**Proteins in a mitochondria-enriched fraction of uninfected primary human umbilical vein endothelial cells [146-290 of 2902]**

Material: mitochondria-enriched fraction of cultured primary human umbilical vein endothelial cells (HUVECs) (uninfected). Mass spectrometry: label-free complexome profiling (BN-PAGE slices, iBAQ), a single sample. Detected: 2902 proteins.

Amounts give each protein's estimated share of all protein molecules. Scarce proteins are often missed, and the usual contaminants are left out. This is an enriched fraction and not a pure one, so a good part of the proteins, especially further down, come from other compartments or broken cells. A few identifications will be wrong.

Filamin-B (FLNB): 0.14%; Intercellular adhesion molecule 2 (ICAM2): 0.14%; Protein-glutamine gamma-glutamyltransferase 2 (TGM2): 0.14%; Aldehyde dehydrogenase, mitochondrial (ALDH2): 0.14%; Non-selective voltage-gated ion channel VDAC3 (VDAC3): 0.14%; Enoyl-CoA hydratase, mitochondrial (ECHS1): 0.14%; Integrin alpha-5 (ITGA5): 0.14%; Ras-related C3 botulinum toxin substrate 2 (RAC2): 0.14%; Sodium/potassium-transporting ATPase subunit alpha-1 (ATP1A1): 0.13%; Synaptic vesicle membrane protein VAT-1 homolog (VAT1): 0.13%; ATP synthase peripheral stalk subunit F6, mitochondrial (ATP5PF): 0.13%; Guanine nucleotide-binding protein G(I)/G(S)/G(T) subunit beta-2 (GNB2): 0.13%; Mitochondrial carrier homolog 2 (MTCH2): 0.13%; Small ribosomal subunit protein eS26 (RPS26/RPS26P11): 0.13%; Reticulocalbin-1 (RCN1): 0.13%; Caveolae-associated protein 1 (CAVIN1): 0.13%; Eukaryotic initiation factor 4A-I (EIF4A1): 0.13%; Alpha-enolase (ENO1): 0.13%; Stomatin-like protein 2, mitochondrial (STOML2): 0.13%; Small ribosomal subunit protein eS10 (RPS10/RPS10P5): 0.13%; Small ribosomal subunit protein eS12 (RPS12): 0.13%; Transmembrane emp24 domain-containing protein 9 (TMED9): 0.13%; Translocon-associated protein subunit delta (SSR4): 0.12%; Dolichyl-diphosphooligosaccharide--protein glycosyltransferase 48 kDa subunit (DDOST): 0.12%; Endoglin (ENG): 0.12%; Sodium/potassium-transporting ATPase subunit beta-3 (ATP1B3): 0.12%.
Cytochrome c oxidase subunit 7A2, mitochondrial (COX7A2): 0.12%; NADH dehydrogenase [ubiquinone] 1 subunit C2 (NDUFC2/NDUFC2-KCTD14): 0.12%; Histone H2B type 1-L (H2BC13/H2BC14/H2BC15/…): 0.12%; Cytochrome c oxidase subunit 5B, mitochondrial (COX5B): 0.12%; Heterogeneous nuclear ribonucleoprotein U (HNRNPU): 0.12%; Moesin (MSN): 0.12%; Electron transfer flavoprotein subunit alpha, mitochondrial (ETFA): 0.12%; Large ribosomal subunit protein eL15 (RPL15): 0.12%; Large ribosomal subunit protein eL6 (RPL6): 0.12%; NADH dehydrogenase [ubiquinone] 1 alpha subcomplex subunit 13 (NDUFA13): 0.12%; MICOS complex subunit MIC19 (CHCHD3): 0.12%; Ras-related protein Rab-7a (RAB7A): 0.12%; Peroxiredoxin-4 (PRDX4): 0.11%; Large ribosomal subunit protein eL13 (RPL13): 0.11%; GrpE protein homolog 1, mitochondrial (GRPEL1): 0.11%; Dolichol-phosphate mannosyltransferase subunit 3 (DPM3): 0.11%; Small ubiquitin-related modifier 2 (SUMO2/SUMO4/SUMO3): 0.11%; 3-hydroxyacyl-CoA dehydrogenase type-2 (HSD17B10): 0.11%; Polypyrimidine tract-binding protein 1 (PTBP1): 0.11%; Aconitate hydratase, mitochondrial (ACO2): 0.11%; Proteolipid protein 2 (PLP2): 0.11%; Large ribosomal subunit protein uL22 (RPL17): 0.11%; CD151 antigen (CD151): 0.11%; Heat shock protein 75 kDa, mitochondrial (TRAP1): 0.11%; Aspartate aminotransferase, mitochondrial (GOT2): 0.11%; Nascent polypeptide-associated complex subunit alpha (NACA): 0.1%.
Thioredoxin-related transmembrane protein 1 (TMX1): 0.1%; Large ribosomal subunit protein eL27 (RPL27): 0.1%; Rho-related GTP-binding protein RhoC (RHOC): 0.1%; Eukaryotic translation initiation factor 5A-1 (EIF5A/EIF5AL1): 0.1%; Heterogeneous nuclear ribonucleoprotein A1 (HNRNPA1/HNRNPA1L3/HNRNPA1L2): 0.1%; Small ribosomal subunit protein uS5 (RPS2): 0.1%; Fumarate hydratase, mitochondrial (FH): 0.1%; Integrin alpha-2 (ITGA2): 0.1%; Transitional endoplasmic reticulum ATPase (VCP): 0.1%; Interferon-induced transmembrane protein 1 (IFITM1/IFITM2/IFITM3): 0.1%; Rho GDP-dissociation inhibitor 1 (ARHGDIA): 0.1%; Myoferlin (MYOF): 0.1%; Beta-2-microglobulin (B2M): 0.099%; Small ribosomal subunit protein eS6 (RPS6): 0.099%; Large ribosomal subunit protein uL13 (RPL13A): 0.099%; Isocitrate dehydrogenase [NADP], mitochondrial (IDH2): 0.098%; Heterogeneous nuclear ribonucleoprotein Q (SYNCRIP): 0.098%; Heterogeneous nuclear ribonucleoprotein H (HNRNPH1): 0.098%; Large ribosomal subunit protein P2 (RPLP2): 0.097%; Mitochondrial 2-oxoglutarate/malate carrier protein (SLC25A11): 0.097%; CD63 antigen (CD63): 0.097%; Microsomal glutathione S-transferase 2 (MGST2): 0.097%; Voltage-gated monoatomic cation channel TMEM109 (TMEM109): 0.096%; ADP-ribosylation factor 1 (ARF1/ARF3): 0.096%; Cytochrome b-c1 complex subunit Rieske, mitochondrial (UQCRFS1/UQCRFS1P1): 0.095%; B-cell receptor-associated protein 31 (BCAP31): 0.095%.
Tropomyosin alpha-4 chain (TPM4): 0.095%; Cytochrome c (CYCS): 0.094%; Synaptosomal-associated protein 23 (SNAP23): 0.094%; Large ribosomal subunit protein uL1 (RPL10A): 0.094%; Glutaminase kidney isoform, mitochondrial (GLS): 0.093%; Lysosome-associated membrane glycoprotein 1 (LAMP1): 0.093%; Myeloid-derived growth factor (MYDGF): 0.092%; GTP:AMP phosphotransferase AK3, mitochondrial (AK3): 0.092%; Large ribosomal subunit protein uL30 (RPL7): 0.091%; Ras-related protein Rab-10 (RAB10): 0.09%; 14-3-3 protein gamma (YWHAG): 0.09%; Tubulin beta chain (TUBB): 0.089%; Very-long-chain 3-oxoacyl-CoA reductase (HSD17B12): 0.089%; Filamin-A (FLNA): 0.088%; Delta-1-pyrroline-5-carboxylate synthase (ALDH18A1): 0.086%; Synaptogyrin-2 (SYNGR2): 0.086%; SRA stem-loop-interacting RNA-binding protein, mitochondrial (SLIRP): 0.086%; Large ribosomal subunit protein eL8 (RPL7A): 0.086%; Ornithine aminotransferase, mitochondrial (OAT): 0.085%; Superoxide dismutase [Mn], mitochondrial (SOD2): 0.085%; Proteasome subunit alpha type-3 (PSMA3): 0.084%; Y-box-binding protein 1 (YBX1): 0.084%; Adenylate kinase 2, mitochondrial (AK2): 0.083%; Translocon-associated protein subunit alpha (SSR1): 0.082%; Large ribosomal subunit protein eL14 (RPL14): 0.082%; Histone H3.2 (H3C15/H3-4/H3-3A/…): 0.081%.
Proteasome subunit beta type-1 (PSMB1): 0.08%; Hypoxia up-regulated protein 1 (HYOU1): 0.08%; Extended synaptotagmin-1 (ESYT1): 0.08%; T-complex protein 1 subunit theta (CCT8): 0.08%; Guanine nucleotide-binding protein G(I)/G(S)/G(O) subunit gamma-12 (GNG12): 0.078%; Endoplasmic reticulum resident protein 29 (ERP29): 0.078%; X-ray repair cross-complementing protein 6 (XRCC6): 0.077%; Large ribosomal subunit protein eL34 (RPL34): 0.077%; Mitochondrial import receptor subunit TOM40 homolog (TOMM40): 0.076%; Mitochondrial import receptor subunit TOM20 homolog (TOMM20): 0.076%; NADH-ubiquinone oxidoreductase 75 kDa subunit, mitochondrial (NDUFS1): 0.076%; Actin-related protein 2/3 complex subunit 4 (ARPC4): 0.076%; Large ribosomal subunit protein uL18 (RPL5): 0.075%; Small ribosomal subunit protein eS28 (RPS28): 0.075%; OCIA domain-containing protein 2 (OCIAD2): 0.075%; Sterol carrier protein 2 (SCP2): 0.075%; Ras-related protein Rab-8A (RAB8A): 0.074%; Cytochrome c oxidase subunit NDUFA4 (NDUFA4): 0.074%; Large ribosomal subunit protein uL24 (RPL26): 0.073%; NAD(P) transhydrogenase, mitochondrial (NNT): 0.072%; Vesicle-associated membrane protein 3 (VAMP3/VAMP2): 0.072%; High mobility group protein B2 (HMGB2): 0.071%; Endoplasmic reticulum-Golgi intermediate compartment protein 1 (ERGIC1): 0.071%; Protein transport protein Sec61 subunit alpha isoform 1 (SEC61A1/SEC61A2): 0.071%; Cell division control protein 42 homolog (CDC42): 0.071%; 14-3-3 protein eta (YWHAH): 0.07%.
Transmembrane protein 256 (TMEM256): 0.07%; Microsomal glutathione S-transferase 1 (MGST1): 0.07%; Interleukin enhancer-binding factor 2 (ILF2): 0.07%; Sarcoplasmic/endoplasmic reticulum calcium ATPase 2 (ATP2A2): 0.069%; Presequence protease, mitochondrial (PITRM1): 0.069%; Large ribosomal subunit protein uL6 (RPL9): 0.068%; Large ribosomal subunit protein eL21 (RPL21): 0.068%; Cytochrome c oxidase subunit 5A, mitochondrial (COX5A): 0.068%; 40S ribosomal protein S15a (RPS15A): 0.068%; Alpha-actinin-4 (ACTN4): 0.067%; Cytochrome c1, heme protein, mitochondrial (CYC1): 0.067%; Signal peptidase complex subunit 3 (SPCS3): 0.067%; MICOS complex subunit MIC60 (IMMT): 0.067%; Ras-related protein Rap-2b (RAP2B): 0.066%; Membrane-associated progesterone receptor component 2 (PGRMC2): 0.066%.